# Protein content of IFN-γ-stimulated human monocyte-derived macrophages in glucose medium (1 to 229 of 2293)

Blood monocytes from healthy donors were differentiated into macrophages with M-CSF for 7–10 days and then stimulated with IFN-γ in a standard glucose-containing medium. IFN-γ is the main macrophage-activating cytokine of type 1 immunity. It induces antigen presentation, antimicrobial programmes and a shift in cellular metabolism. Whole-cell lysates were analysed by label-free data-independent mass spectrometry.

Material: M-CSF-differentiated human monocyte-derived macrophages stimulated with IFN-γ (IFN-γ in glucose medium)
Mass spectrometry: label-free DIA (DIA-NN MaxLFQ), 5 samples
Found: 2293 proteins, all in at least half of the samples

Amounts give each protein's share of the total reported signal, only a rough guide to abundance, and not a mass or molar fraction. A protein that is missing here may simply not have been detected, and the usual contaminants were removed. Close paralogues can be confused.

H2AX (Histone H2AX) [P16104]: 5.6%; ACTB/ACTG1 (Actin, cytoplasmic 1) [P60709]: 4.4%; VIM (Vimentin) [P08670]: 1.8%; IFI30 (Gamma-interferon-inducible lysosomal thiol reductase) [P13284]: 1.8%; FUCA1 (Tissue alpha-L-fucosidase) [P04066]: 1.8%; EEF1A1 (Elongation factor 1-alpha 1) [P68104]: 1.7%; ANXA5 (Annexin A5) [P08758]: 1.2%; CTSB (Cathepsin B) [P07858]: 1%.
CPVL (Probable serine carboxypeptidase CPVL) [Q9H3G5]: 0.94%; CTSD (Cathepsin D) [P07339]: 0.86%; PFN1 (Profilin-1) [P07737]: 0.83%; B2M (Beta-2-microglobulin) [P61769]: 0.82%; CFL1 (Cofilin-1) [P23528]: 0.82%; GAPDH (Glyceraldehyde-3-phosphate dehydrogenase) [P04406]: 0.78%; ATP5F1A (ATP synthase F(1) complex subunit alpha, mitochondrial) [P25705]: 0.77%; HSP90B1 (Endoplasmin) [P14625]: 0.76%.
PDIA3 (Protein disulfide-isomerase A3) [P30101]: 0.69%; ATP5F1B (ATP synthase F(1) complex subunit beta, mitochondrial) [P06576]: 0.69%; H2BC14 (Histone H2B type 1-M) [Q99879]: 0.65%; P4HB (Protein disulfide-isomerase) [P07237]: 0.56%; HSPE1 (10 kDa heat shock protein, mitochondrial) [P61604]: 0.53%; CTSZ (Cathepsin Z) [Q9UBR2]: 0.53%; HSPA5 (Endoplasmic reticulum chaperone BiP) [P11021]: 0.49%; SOD2 (Superoxide dismutase [Mn], mitochondrial) [P04179]: 0.48%.
TPP1 (Tripeptidyl-peptidase 1) [O14773]: 0.48%; PKM (Pyruvate kinase PKM) [P14618]: 0.47%; SH3BGRL3 (SH3 domain-binding glutamic acid-rich-like protein 3) [Q9H299]: 0.41%; APOE (Apolipoprotein E) [P02649]: 0.41%; TPM4 (Tropomyosin alpha-4 chain) [P67936]: 0.39%; CORO1A (Coronin-1A) [P31146]: 0.39%; F13A1 (Coagulation factor XIII A chain) [P00488]: 0.38%; PRDX1 (Peroxiredoxin-1) [Q06830]: 0.36%.
CTSS (Cathepsin S) [P25774]: 0.34%; HSPD1 (60 kDa heat shock protein, mitochondrial) [P10809]: 0.34%; HSPA9 (Stress-70 protein, mitochondrial) [P38646]: 0.34%; LGALS1 (Galectin-1) [P09382]: 0.32%; WARS1 (Tryptophan--tRNA ligase, cytoplasmic) [P23381]: 0.31%; PSAP (Prosaposin) [P07602]: 0.31%; DDOST (Dolichyl-diphosphooligosaccharide--protein glycosyltransferase 48 kDa subunit) [P39656]: 0.31%; C3 (Complement C3) [P01024]: 0.3%.
CD74 (HLA class II histocompatibility antigen gamma chain) [P04233]: 0.3%; LMNA (Prelamin-A/C) [P02545]: 0.3%; LAMP1 (Lysosome-associated membrane glycoprotein 1) [P11279]: 0.29%; ANXA1 (Annexin A1) [P04083]: 0.29%; H1-5 (Histone H1.5) [P16401]: 0.28%; TUBB4B (Tubulin beta-4B chain) [P68371]: 0.27%; GSN (Gelsolin) [P06396]: 0.27%; SLC25A6 (ADP/ATP translocase 3) [P12236]: 0.27%.
IDH2 (Isocitrate dehydrogenase [NADP], mitochondrial) [P48735]: 0.26%; CALR (Calreticulin) [P27797]: 0.26%; CTSC (Dipeptidyl peptidase 1) [P53634]: 0.25%; AHNAK (Neuroblast differentiation-associated protein AHNAK) [Q09666]: 0.25%; C1QC (Complement C1q subcomponent subunit C) [P02747]: 0.25%; ALDOA (Fructose-bisphosphate aldolase A) [P04075]: 0.24%; C4A/C4B (Complement C4-A) [P0C0L4]: 0.24%; VNN1 (Pantetheinase) [O95497]: 0.24%.
ATP6V1A (V-type proton ATPase catalytic subunit A) [P38606]: 0.24%; PGK1 (Phosphoglycerate kinase 1) [P00558]: 0.24%; PDIA6 (Protein disulfide-isomerase A6) [Q15084]: 0.24%; S100A4 (Protein S100-A4) [P26447]: 0.23%; CREG1 (Protein CREG1) [O75629]: 0.23%; F10 (Coagulation factor X) [P00742]: 0.23%; ADA2 (Adenosine deaminase 2) [Q9NZK5]: 0.23%; SQOR (Sulfide:quinone oxidoreductase, mitochondrial) [Q9Y6N5]: 0.22%.
PRKCSH (Glucosidase 2 subunit beta) [P14314]: 0.22%; S100A9 (Protein S100-A9) [P06702]: 0.22%; H1-3 (Histone H1.3) [P16402]: 0.22%; GPX1 (Glutathione peroxidase 1) [P07203]: 0.22%; MSN (Moesin) [P26038]: 0.22%; HLA-C (HLA class I histocompatibility antigen, C alpha chain) [P10321]: 0.22%; PPIB (Peptidyl-prolyl cis-trans isomerase B) [P23284]: 0.21%; GNB2 (Guanine nucleotide-binding protein G(I)/G(S)/G(T) subunit beta-2) [P62879]: 0.21%.
COL6A1 (Collagen alpha-1(VI) chain) [P12109]: 0.21%; VDAC2 (Non-selective voltage-gated ion channel VDAC2) [P45880]: 0.21%; CAP1 (Adenylyl cyclase-associated protein 1) [Q01518]: 0.2%; AK2 (Adenylate kinase 2, mitochondrial) [P54819]: 0.2%; CAPZA1 (F-actin-capping protein subunit alpha-1) [P52907]: 0.2%; GM2A (Ganglioside GM2 activator) [P17900]: 0.2%; GLUD1 (Glutamate dehydrogenase 1, mitochondrial) [P00367]: 0.2%; CLTC (Clathrin heavy chain 1) [Q00610]: 0.2%.
GRN (Progranulin) [P28799]: 0.2%; TALDO1 (Transaldolase) [P37837]: 0.19%; YWHAG (14-3-3 protein gamma) [P61981]: 0.19%; SERPINF1 (Pigment epithelium-derived factor) [P36955]: 0.19%; LYZ (Lysozyme C) [P61626]: 0.19%; RPN1 (Dolichyl-diphosphooligosaccharide--protein glycosyltransferase subunit 1) [P04843]: 0.19%; ANXA6 (Annexin A6) [P08133]: 0.19%; ETFB (Electron transfer flavoprotein subunit beta) [P38117]: 0.18%.
PGD (6-phosphogluconate dehydrogenase, decarboxylating) [P52209]: 0.18%; HADHA (Trifunctional enzyme subunit alpha, mitochondrial) [P40939]: 0.18%; HSPA8 (Heat shock cognate 71 kDa protein) [P11142]: 0.18%; MACROH2A1 (Core histone macro-H2A.1) [O75367]: 0.18%; GNS (N-acetylglucosamine-6-sulfatase) [P15586]: 0.18%; HK1 (Hexokinase-1) [P19367]: 0.18%; PRDX3 (Thioredoxin-dependent peroxide reductase, mitochondrial) [P30048]: 0.17%; LMNB1 (Lamin-B1) [P20700]: 0.17%.
MDH2 (Malate dehydrogenase, mitochondrial) [P40926]: 0.17%; CLIC1 (Chloride intracellular channel protein 1) [O00299]: 0.17%; RAB10 (Ras-related protein Rab-10) [P61026]: 0.17%; PDIA4 (Protein disulfide-isomerase A4) [P13667]: 0.17%; CANX (Calnexin) [P27824]: 0.17%; EEF2 (Elongation factor 2) [P13639]: 0.17%; COLGALT1 (Procollagen galactosyltransferase 1) [Q8NBJ5]: 0.17%; HADHB (Trifunctional enzyme subunit beta, mitochondrial) [P55084]: 0.16%.
GANAB (Neutral alpha-glucosidase AB) [Q14697]: 0.16%; APMAP (Adipocyte plasma membrane-associated protein) [Q9HDC9]: 0.16%; ENO1 (Alpha-enolase) [P06733]: 0.16%; LCP1 (Plastin-2) [P13796]: 0.16%; H3-7 (Histone H3-7) [Q5TEC6]: 0.15%; SRP68 (Signal recognition particle subunit SRP68) [Q9UHB9]: 0.15%; ATP6V1B2 (V-type proton ATPase subunit B, brain isoform) [P21281]: 0.15%; RAB5C (Ras-related protein Rab-5C) [P51148]: 0.15%.
H4C1 (Histone H4) [P62805]: 0.15%; COX6B1 (Cytochrome c oxidase subunit 6B1) [P14854]: 0.15%; SCAMP2 (Secretory carrier-associated membrane protein 2) [O15127]: 0.15%; TMED10 (Transmembrane emp24 domain-containing protein 10) [P49755]: 0.15%; ITGB2 (Integrin beta-2) [P05107]: 0.15%; PPIA (Peptidyl-prolyl cis-trans isomerase A) [P62937]: 0.15%; GSTP1 (Glutathione S-transferase P) [P09211]: 0.15%; RAB7A (Ras-related protein Rab-7a) [P51149]: 0.15%.
CYBB (NADPH oxidase 2) [P04839]: 0.14%; LAMP2 (Lysosome-associated membrane glycoprotein 2) [P13473]: 0.14%; RPS21 (Small ribosomal subunit protein eS21) [P63220]: 0.14%; ARPC3 (Actin-related protein 2/3 complex subunit 3) [O15145]: 0.14%; ECH1 (Delta(3,5)-Delta(2,4)-dienoyl-CoA isomerase, mitochondrial) [Q13011]: 0.14%; LYN (Tyrosine-protein kinase Lyn) [P07948]: 0.14%; HLA-DPB1 (HLA class II histocompatibility antigen, DP beta 1 chain) [P04440]: 0.14%; STOM (Stomatin) [P27105]: 0.14%.
PLEC (Plectin) [Q15149]: 0.14%; IGF2 (Insulin-like growth factor 2) [P01344]: 0.14%; EIF4A1 (Eukaryotic initiation factor 4A-I) [P60842]: 0.14%; SSR4 (Translocon-associated protein subunit delta) [P51571]: 0.14%; HEXB (Beta-hexosaminidase subunit beta) [P07686]: 0.14%; CS (Citrate synthase, mitochondrial) [O75390]: 0.14%; YWHAB (14-3-3 protein beta/alpha) [P31946]: 0.13%; LAP3 (Cytosol aminopeptidase) [P28838]: 0.13%.
ATP5PO (ATP synthase peripheral stalk subunit OSCP, mitochondrial) [P48047]: 0.13%; DECR1 (2,4-dienoyl-CoA reductase [(3E)-enoyl-CoA-producing], mitochondrial) [Q16698]: 0.13%; ANXA2 (Annexin A2) [P07355]: 0.13%; ANPEP (Aminopeptidase N) [P15144]: 0.13%; HNRNPM (Heterogeneous nuclear ribonucleoprotein M) [P52272]: 0.13%; SEC22B (Vesicle-trafficking protein SEC22b) [O75396]: 0.13%; ACP5 (Tartrate-resistant acid phosphatase type 5) [P13686]: 0.13%; FN1 (Fibronectin) [P02751]: 0.13%.
VCP (Transitional endoplasmic reticulum ATPase) [P55072]: 0.13%; UQCRC1 (Cytochrome b-c1 complex subunit 1, mitochondrial) [P31930]: 0.13%; S100A8 (Protein S100-A8) [P05109]: 0.13%; CD9 (CD9 antigen) [P21926]: 0.12%; STAB1 (Stabilin-1) [Q9NY15]: 0.12%; RAC2 (Ras-related C3 botulinum toxin substrate 2) [P15153]: 0.12%; ACTR2 (Actin-related protein 2) [P61160]: 0.12%; SERPINB2 (Plasminogen activator inhibitor 2) [P05120]: 0.12%.
CLTA (Clathrin light chain A) [P09496]: 0.12%; ATP5PF (ATP synthase peripheral stalk subunit F6, mitochondrial) [P18859]: 0.12%; RPSA (Small ribosomal subunit protein uS2) [P08865]: 0.12%; IDH1 (Isocitrate dehydrogenase [NADP] cytoplasmic) [O75874]: 0.12%; ETHE1 (Persulfide dioxygenase ETHE1, mitochondrial) [O95571]: 0.12%; COX5A (Cytochrome c oxidase subunit 5A, mitochondrial) [P20674]: 0.11%; MAN2B1 (Lysosomal alpha-mannosidase) [O00754]: 0.11%; FOLR2 (Folate receptor beta) [P14207]: 0.11%.
PGLYRP2 (N-acetylmuramoyl-L-alanine amidase) [Q96PD5]: 0.11%; ATP2A2 (Sarcoplasmic/endoplasmic reticulum calcium ATPase 2) [P16615]: 0.11%; HNRNPA2B1 (Heterogeneous nuclear ribonucleoproteins A2/B1) [P22626]: 0.11%; ME2 (NAD-dependent malic enzyme, mitochondrial) [P23368]: 0.11%; TLN1 (Talin-1) [Q9Y490]: 0.11%; TUBA4A (Tubulin alpha-4A chain) [P68366]: 0.11%; THBS1 (Thrombospondin-1) [P07996]: 0.11%; TECR (Very-long-chain enoyl-CoA reductase) [Q9NZ01]: 0.11%.
CD163 (Scavenger receptor cysteine-rich type 1 protein M130) [Q86VB7]: 0.11%; RNASET2 (Ribonuclease T2) [O00584]: 0.11%; CST3 (Cystatin-C) [P01034]: 0.11%; RHOA (Transforming protein RhoA) [P61586]: 0.11%; RAP1B/RAP1A (Ras-related protein Rap-1b) [P61224]: 0.11%; HLA-B (HLA class I histocompatibility antigen, B alpha chain) [P01889]: 0.11%; TUBA1A/TUBA1C (Tubulin alpha-1A chain) [Q71U36]: 0.11%; GNAI2 (Guanine nucleotide-binding protein G(i) subunit alpha-2) [P04899]: 0.1%.
C1QTNF3 (Complement C1q tumor necrosis factor-related protein 3) [Q9BXJ4]: 0.1%; CNDP2 (Cytosolic non-specific dipeptidase) [Q96KP4]: 0.1%; SNRPG (Small nuclear ribonucleoprotein G) [P62308]: 0.1%; CEP170 (Centrosomal protein of 170 kDa) [Q5SW79]: 0.1%; GSTO1 (Glutathione S-transferase omega-1) [P78417]: 0.1%; CAPZA2 (F-actin-capping protein subunit alpha-2) [P47755]: 0.1%; LACTB (Serine beta-lactamase-like protein LACTB, mitochondrial) [P83111]: 0.1%; CAPG (Macrophage-capping protein) [P40121]: 0.1%.
HSP90AA1 (Heat shock protein HSP 90-alpha) [P07900]: 0.1%; POSTN (Periostin) [Q15063]: 0.1%; GATD3 (Glutamine amidotransferase-like class 1 domain-containing protein 3, mitochondrial) [P0DPI2]: 0.1%; PSME1 (Proteasome activator complex subunit 1) [Q06323]: 0.1%; S100A10 (Protein S100-A10) [P60903]: 0.1%; SLC25A24 (Mitochondrial adenyl nucleotide antiporter SLC25A24) [Q6NUK1]: 0.1%; SLAMF7 (SLAM family member 7) [Q9NQ25]: 0.099%; HSP90AB1 (Heat shock protein HSP 90-beta) [P08238]: 0.099%.
ACP2 (Lysosomal acid phosphatase) [P11117]: 0.099%; CES1 (Liver carboxylesterase 1) [P23141]: 0.099%; TKT (Transketolase) [P29401]: 0.098%; DPP7 (Dipeptidyl peptidase 2) [Q9UHL4]: 0.097%; SLC25A3 (Solute carrier family 25 member 3) [Q00325]: 0.096%; SRSF6 (Serine/arginine-rich splicing factor 6) [Q13247]: 0.095%; ACADVL (Very long-chain specific acyl-CoA dehydrogenase, mitochondrial) [P49748]: 0.095%; MYH9 (Myosin-9) [P35579]: 0.095%.
GBP1 (Guanylate-binding protein 1) [P32455]: 0.095%; TGFBI (Transforming growth factor-beta-induced protein ig-h3) [Q15582]: 0.095%; RAB11B (Ras-related protein Rab-11B) [Q15907]: 0.094%; ATP5PB (ATP synthase peripheral stalk subunit b, mitochondrial) [P24539]: 0.094%; ARHGDIA (Rho GDP-dissociation inhibitor 1) [P52565]: 0.094%; SAMHD1 (Deoxynucleoside triphosphate triphosphohydrolase SAMHD1) [Q9Y3Z3]: 0.092%; CORO1C (Coronin-1C) [Q9ULV4]: 0.092%; ATP5PD (ATP synthase peripheral stalk subunit d, mitochondrial) [O75947]: 0.091%.
MVP (Major vault protein) [Q14764]: 0.091%; H2AC21 (Histone H2A type 2-B) [Q8IUE6]: 0.091%; CNPY3 (Protein canopy homolog 3) [Q9BT09]: 0.091%; ACTC1 (Actin, alpha cardiac muscle 1) [P68032]: 0.09%; H1-0 (Histone H1.0) [P07305]: 0.09%; CTSA (Lysosomal protective protein) [P10619]: 0.088%; PCK2 (Phosphoenolpyruvate carboxykinase [GTP], mitochondrial) [Q16822]: 0.087%; HSPA1A/HSPA1B (Heat shock 70 kDa protein 1A) [P0DMV8]: 0.087%.
TUBB (Tubulin beta chain) [P07437]: 0.086%; HSD17B10 (3-hydroxyacyl-CoA dehydrogenase type-2) [Q99714]: 0.086%; UQCRFS1 (Cytochrome b-c1 complex subunit Rieske, mitochondrial) [P47985]: 0.085%; COL2A1 (Collagen alpha-1(II) chain) [P02458]: 0.084%; LGALS3 (Galectin-3) [P17931]: 0.084%; RAB1A (Ras-related protein Rab-1A) [P62820]: 0.084%; ERP44 (Endoplasmic reticulum resident protein 44) [Q9BS26]: 0.084%; CAPZB (F-actin-capping protein subunit beta) [P47756]: 0.083%.
ERP29 (Endoplasmic reticulum resident protein 29) [P30040]: 0.083%; S100A11 (Protein S100-A11) [P31949]: 0.082%; CD44 (CD44 antigen) [P16070]: 0.082%; PSMA6 (Proteasome subunit alpha type-6) [P60900]: 0.081%; C5AR1 (C5a anaphylatoxin chemotactic receptor 1) [P21730]: 0.081%.

Lysosomal hydrolases rank high, including cathepsins B, D, Z and S, alpha-L-fucosidase, CPVL and tripeptidyl-peptidase 1, as is typical of macrophages. The IFN-γ-inducible proteins IFI30, tryptophan-tRNA ligase (WARS1), beta-2-microglobulin and the MHC class II chaperone CD74 are also prominent. Some secreted proteins, such as complement C3 and apolipoprotein E, may come partly from the culture serum rather than from the cells.